## LOC121402047 (Histone H4), Xenopus laevis

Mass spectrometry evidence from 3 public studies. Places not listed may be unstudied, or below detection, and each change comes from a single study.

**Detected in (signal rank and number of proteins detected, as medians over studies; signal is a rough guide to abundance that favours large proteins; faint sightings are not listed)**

* animal cap blastomeres	#200 of 740 (1 study)

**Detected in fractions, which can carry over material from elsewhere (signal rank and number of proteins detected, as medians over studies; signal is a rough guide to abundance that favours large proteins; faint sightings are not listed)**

* egg extract, chromatin	#43 of 1200 (1 study)

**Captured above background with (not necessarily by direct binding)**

* DNA-bead pull-downs from Xenopus laevis egg extract | DNA beads vs control | 88x (n=4)